Title: menA (1,4-dihydroxy-2-naphthoate octaprenyltransferase), Staphylococcus aureus

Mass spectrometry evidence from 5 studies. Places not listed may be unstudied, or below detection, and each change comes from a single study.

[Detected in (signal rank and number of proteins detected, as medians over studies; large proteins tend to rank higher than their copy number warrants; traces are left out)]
• cultured cells: #740 of 1700 (4 studies, 650 to 1200)

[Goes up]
• Staphylococcus aureus USA300 JE2 strains grown in Mueller-Hinton broth; monensin-resistant mutant 2 vs susceptible parent strain: 1.6-fold (n=2)
• Staphylococcus aureus USA300 JE2 strains grown in Mueller-Hinton broth; monensin-resistant mutant 4 vs susceptible parent strain: 1.7-fold (n=2)

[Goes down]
• cells of Staphylococcus aureus USA300 LAC grown in TSB; 16 h vs 3 h of growth: 1.7-fold (n=4)